# Gallus gallus MYB binding protein 1a (MYBBP1A) [A0A8V1AI99]

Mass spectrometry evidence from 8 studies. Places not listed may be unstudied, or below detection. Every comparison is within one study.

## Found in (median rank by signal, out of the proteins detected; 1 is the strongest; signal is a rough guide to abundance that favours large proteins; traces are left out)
  DT40 cells — #300 of 4100 (1 study)
  bursa of Fabricius (Gallus gallus with Reticuloendotheliosis virus) — #370 of 5600 (1 study)
  midbrain — #830 of 5800 (1 study)
  chondrogenic micromass culture — #1100 of 5900 (1 study)
  liver — #2700 of 5300 (1 study)
  brain — #3600 of 6300 (1 study)

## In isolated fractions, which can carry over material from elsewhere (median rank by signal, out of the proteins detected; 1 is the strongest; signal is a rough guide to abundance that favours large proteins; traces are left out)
  cultured cells, chromosome scaffold — #28 of 300 (1 study)
  DT40 cells, chromatin — #170 of 4200 (1 study)

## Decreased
  chondrogenic micromass cultures from chicken embryonic limb bud chondroprogenitor cells | day 15 vs day 1 of chondrogenic culture | 1.8× (n=3)
  chondrogenic micromass cultures from chicken embryonic limb bud chondroprogenitor cells | day 6 vs day 1 of chondrogenic culture | 2.1× (n=3)

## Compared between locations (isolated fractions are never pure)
  Gallus gallus embryo cells | migrasomes (collagen) vs cell body | 2× lower (n=3)